# Rhodotorula toruloides RHTO_00216 H/ACA ribonucleoprotein complex subunit 3 [M7XZN0]

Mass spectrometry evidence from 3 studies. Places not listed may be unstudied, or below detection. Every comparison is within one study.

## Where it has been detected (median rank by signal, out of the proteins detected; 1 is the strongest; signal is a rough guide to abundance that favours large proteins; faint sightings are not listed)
cultured cells | rank 530 of 2800 (3 studies, 220 to 1100)

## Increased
Rhodotorula toruloides cells grown on xylose in batch bioreactors | 120 h stationary phase vs 48 h exponential phase | 1.9-fold (n=3)
Rhodotorula toruloides cells grown on xylose in batch bioreactors | 168 h late stationary phase vs 48 h exponential phase | 2-fold (n=3)